Title: purQ – phosphoribosylformylglycinamidine synthase subunit PurQ, Haloferax volcanii

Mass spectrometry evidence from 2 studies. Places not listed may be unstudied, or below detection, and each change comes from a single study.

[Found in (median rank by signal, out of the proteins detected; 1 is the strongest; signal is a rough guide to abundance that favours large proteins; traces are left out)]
cultured cells — #1200 of 2200 (1 study)

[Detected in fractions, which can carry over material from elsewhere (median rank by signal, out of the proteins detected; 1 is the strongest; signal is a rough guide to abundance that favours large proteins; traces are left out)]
cultured cells, soluble fraction — #300 of 2200 (1 study)
cultured cells, membranes — #550 of 2200 (1 study)